## Neurospora crassa lea-1 – U2 small nuclear ribonucleoprotein A' [Q7S9P4]

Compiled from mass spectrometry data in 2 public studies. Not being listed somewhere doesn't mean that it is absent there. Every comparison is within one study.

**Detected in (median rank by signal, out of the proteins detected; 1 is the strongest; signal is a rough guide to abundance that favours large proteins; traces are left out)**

- conidia — #1500 of 3600 (1 study)
- mycelium — #1600 of 3600 (1 study)
- cultured cells — #2000 of 3600 (1 study)